Oryza sativa Phosphoserine aminotransferase (OJ1134F05.4) [A3AEA3]

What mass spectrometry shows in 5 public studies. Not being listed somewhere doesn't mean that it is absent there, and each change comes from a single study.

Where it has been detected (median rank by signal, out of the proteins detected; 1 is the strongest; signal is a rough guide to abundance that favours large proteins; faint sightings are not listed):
* cultured cells — rank 31 of 1900 (1 study)
* seed — rank 380 of 6000 (1 study)
* leaf — rank 670 of 7800 (3 studies, 180 to 1700)
* seedling — rank 570 of 4200 (1 study)